## LOC100279573 – Citrate synthase in Zea mays

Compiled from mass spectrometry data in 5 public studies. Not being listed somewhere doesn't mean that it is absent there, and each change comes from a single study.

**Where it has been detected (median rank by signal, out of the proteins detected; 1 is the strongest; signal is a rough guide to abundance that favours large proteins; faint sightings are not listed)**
  root | rank 420 of 2200 (3 studies, 300 to 460)
  leaf | rank 750 of 1500 (3 studies, 670 to 860)

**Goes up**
  PEG osmotic stress vs control in sensitive line, in leaves of popcorn maize seedlings of the osmotic-sensitive inbred line 1877-3: 1.8-fold (n=3)